== Rhodotorula toruloides RHTO_01629, L-iditol 2-dehydrogenase [M7XCQ6] ==

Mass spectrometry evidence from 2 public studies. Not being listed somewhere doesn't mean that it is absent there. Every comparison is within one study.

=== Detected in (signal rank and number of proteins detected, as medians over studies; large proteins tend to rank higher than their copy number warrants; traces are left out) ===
• cultured cells: #280 of 2600 (2 studies, 76 to 490)

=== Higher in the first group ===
• xylose vs glucose as carbon source, exponential phase, in Rhodotorula toruloides CCT 7815 cells grown in batch bioreactors in chemically defined mineral medium: 6.1-fold (n=2)

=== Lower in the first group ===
• 120 h stationary phase vs 48 h exponential phase, in Rhodotorula toruloides cells grown on xylose in batch bioreactors: 3.2-fold (n=3)
• 168 h late stationary phase vs 48 h exponential phase, in Rhodotorula toruloides cells grown on xylose in batch bioreactors: 4.2-fold (n=3)